Biliverdin

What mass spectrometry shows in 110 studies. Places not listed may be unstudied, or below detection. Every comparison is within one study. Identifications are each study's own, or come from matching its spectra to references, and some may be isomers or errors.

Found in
blood plasma (Homo sapiens)	29 studies
blood serum (Homo sapiens)	15 studies
blood serum (Mus musculus)	7 studies
blood plasma (Mus musculus)	6 studies
feces (Homo sapiens)	5 studies
cecal contents (Mus musculus)	4 studies
feces (Mus musculus)	4 studies
blood plasma (Rattus norvegicus)	4 studies
blood (Homo sapiens)	3 studies
liver (Mus musculus)	3 studies
urine (Homo sapiens)	2 studies
red blood cells (Homo sapiens)	2 studies
heart (Mus musculus)	2 studies
right ventricle (Rattus norvegicus)	2 studies
lung (Rattus norvegicus)	2 studies
feces (microbial community with Homo sapiens)	2 studies
skeletal muscle (Bos taurus)	1 study
head (Drosophila melanogaster)	1 study
pancreas (Homo sapiens)	1 study
sputum (Homo sapiens)	1 study
pancreatic cyst fluid (Homo sapiens)	1 study
BeWo cells (Homo sapiens)	1 study
induced neurons (Homo sapiens)	1 study
cord blood plasma (Homo sapiens)	1 study
blood serum (Homo sapiens with Plasmodium falciparum)	1 study
liver (Homo sapiens)	1 study
platelets (Homo sapiens)	1 study
breast milk (Homo sapiens)	1 study
thyroid (Homo sapiens)	1 study
cerebrospinal fluid (Homo sapiens)	1 study
esophagus (Homo sapiens)	1 study
liver (Macaca fascicularis)	1 study
hepatic portal vein serum (Macaca fascicularis)	1 study
NIH-3T3 cells (Mus musculus)	1 study
placenta (Mus musculus)	1 study
cecal contents (Mus musculus with Clostridioides difficile)	1 study
kidney cortex (Mus musculus)	1 study
brain (Mus musculus)	1 study
cecal contents (Mus musculus with Bacteroides thetaiotaomicron with Collinsella aerofaciens with Eubacterium rectale with Parabacteroides distasonis with Edwardsiella tarda with Clostridium sporogenes)	1 study
cecal contents (Mus musculus with Bacteroides thetaiotaomicron)	1 study
cecal contents (Mus musculus with Clostridium sporogenes)	1 study
feces (Mus musculus with Bacteroides thetaiotaomicron with Collinsella aerofaciens with Eubacterium rectale with Parabacteroides distasonis with Edwardsiella tarda)	1 study
feces (Mus musculus with Bacteroides thetaiotaomicron with Collinsella aerofaciens with Eubacterium rectale with Parabacteroides distasonis with Edwardsiella tarda with Clostridium sporogenes)	1 study
feces (Mus musculus with Bacteroides thetaiotaomicron)	1 study
feces (Mus musculus with Clostridium sporogenes)	1 study
feces (Mus musculus with Anaerostipes sp.)	1 study
feces (Mus musculus with Citrobacter portucalensis)	1 study
blood plasma (Mus musculus with Plasmodium chabaudi)	1 study
lung (Mus musculus)	1 study
cecum (Mus musculus with Escherichia coli)	1 study
cecum (Mus musculus)	1 study
blood CD8+ T cells (Mus musculus)	1 study
spleen and lymph node CD8+ T cells (Mus musculus)	1 study
cecal contents (Mus musculus with Eggerthella lenta)	1 study
large intestine contents (Mus musculus)	1 study
large intestine contents (Mus musculus with Eggerthella lenta)	1 study
stomach contents (Mus musculus)	1 study
proximal small intestine contents (Mus musculus)	1 study
mid small intestine contents (Mus musculus)	1 study
distal small intestine contents (Mus musculus)	1 study
colon contents (Mus musculus)	1 study
bone marrow-derived macrophages (Mus musculus)	1 study
spleen (Mus musculus)	1 study
cerebral cortex (Mus musculus)	1 study
amniotic fluid (Rattus norvegicus)	1 study
hippocampus (Rattus norvegicus)	1 study
cortex (Rattus norvegicus)	1 study
hypothalamus (Rattus norvegicus)	1 study
gastrocnemius muscle (Rattus norvegicus)	1 study
skeletal muscle (vastus lateralis) (Rattus norvegicus)	1 study
heart (Rattus norvegicus)	1 study
kidney (Rattus norvegicus)	1 study
adrenal gland (Rattus norvegicus)	1 study
colon (Rattus norvegicus)	1 study
spleen (Rattus norvegicus)	1 study
ovary (Rattus norvegicus)	1 study
small intestine (Rattus norvegicus)	1 study
liver (Rattus norvegicus)	1 study
brown adipose tissue (Rattus norvegicus)	1 study
white adipose tissue (Rattus norvegicus)	1 study
vena cava (Rattus norvegicus)	1 study
cultured cells (Veillonella parvula)	1 study
tadpole (Xenopus tropicalis)	1 study
whole tadpole (Xenopus tropicalis)	1 study
feces (microbial community with Mus musculus)	1 study

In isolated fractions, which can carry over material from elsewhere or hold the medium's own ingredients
HT-29 cells, culture medium (Homo sapiens)	1 study
Caco-2 cells, culture medium (Homo sapiens)	1 study
culture medium (Mus musculus)	1 study

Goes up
Plasmodium chabaudi infection vs uninfected — plasma of female NZO/HILtJ mice — 2.6× (n=10)
DCBI injury and hemorrhagic shock vs sham, 120 min after end of shock — plasma of male Yorkshire swine — 3.3× (n=5)
DCBI injury and hemorrhagic shock vs sham, 240 min after end of shock — plasma of male Yorkshire swine — 3.9× (n=5)
mdx vs wild type, both without stress — blood plasma of adult male C57BL/10 wild-type and mdx mice — 3.4× (n=8)
mdx vs wild type, both after scruff stress — blood plasma of adult male C57BL/10 wild-type and mdx mice — 3.3× (n=8)
Plasmodium falciparum malaria vs before infection — serum of children — 2.9× (n=99)
gallstone disease with Liver-Gallbladder Damp-Heat syndrome vs healthy — serum of adult humans with gallstone disease vs serum of adult humans — 1.8× (n=28)
cholelithiasis with Liver-Gallbladder Damp-Heat syndrome vs healthy — serum of adults with cholelithiasis vs serum of adults — 1.5× (n=28)
six-member bacterial community vs germ-free — cecal contents of adult male Swiss Webster mice — 15× (n=9)
Bacteroides thetaiotaomicron mono-colonization vs germ-free — cecal contents of adult male Swiss Webster mice — 3.1× (n=4)
Clostridium sporogenes mono-colonization vs germ-free — cecal contents of adult male Swiss Webster mice — 5.6× (n=4)
exclusive enteral nutrition diet vs omnivore diet — stool of healthy adult volunteers — 1.7× (n=10)
Bacteroides thetaiotaomicron mono-colonization vs germ-free — feces of adult male Swiss Webster mice — 1.6× (n=4)
Clostridium sporogenes mono-colonization vs germ-free — feces of adult male Swiss Webster mice — 4.9× (n=4)
Citrobacter portucalensis mono-colonization vs germ-free — feces of adult male Swiss Webster mice — 3.4× (n=8)
7 Gy irradiation vs not irradiated, both after iron dextran infusion — stool of mice — 6× (n=5)
8 Gy irradiation vs not irradiated, both after iron dextran infusion — stool of mice — 5.5× (n=5)
10 Gy irradiation vs not irradiated, both after iron dextran infusion — stool of mice — 9.5× (n=5)
11 Gy irradiation vs not irradiated, both after iron dextran infusion — stool of mice — 4.7× (n=5)
age 2 months vs birth — feces of infants and young children — 2.9× (n=40)
8 weeks of endurance training vs sedentary control — gastrocnemius muscle of adult male F344 rats — 1.8× (n=5)
beta-thalassemia model vs wild type — liver of aged mice vs liver of aged C57BL/6 mice — 5.9× (n=9)
Berkeley sickle cell model vs wild type — liver of aged mice vs liver of aged C57BL/6 mice — 13× (n=8)
Berkeley sickle cell disease model vs wild type — spleen of aged C57BL/6 mice — 2× (n=8)

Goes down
high-fat diet vs control diet, in wild-type mice — plasma of male and female mice — 2.2× (n=10)
STZ plus high-fat diet (STAM) vs control at 7 weeks of age — serum of male C57BL/6 STAM-model mice at 7 weeks of age — 4.2× (n=5)
STZ plus high-fat diet (STAM) vs control at 10 weeks of age — serum of male C57BL/6 STAM-model mice at 10 weeks of age — 2.6× (n=5)
24 h after C. difficile challenge vs before challenge — cecal content of cefoperazone-treated adult C57BL/6 mice — 1.6× (n=7)
30 h after C. difficile challenge vs before challenge — cecal content of cefoperazone-treated adult C57BL/6 mice — 6.1× (n=7)
week 4 vs week 1 after diagnosis — stool of people with primary Clostridioides difficile infection — 2× (n=36)
age 24 months vs birth — feces of infants and young children — 3× (n=40)
42 days of cold storage vs 1 day — leukodepleted packed red blood cells from healthy adult donors in ACD-A/AS-3 additive solution, cold-stored — 12× (n=6)